# PMPCB Peptidase, mitochondrial processing beta subunit in Chlorocebus sabaeus

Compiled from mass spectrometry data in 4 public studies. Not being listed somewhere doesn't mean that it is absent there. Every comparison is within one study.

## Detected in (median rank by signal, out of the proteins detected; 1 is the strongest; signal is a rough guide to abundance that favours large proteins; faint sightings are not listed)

* COS-7 cells; #1500 of 7900 (1 study)
* Vero E6 cells (Chlorocebus sabaeus with Severe acute respiratory syndrome coronavirus 2); #1500 of 5300 (2 studies, 1100 to 1800)
* Vero E6 cells; #2200 of 5100 (2 studies, 1600 to 2800)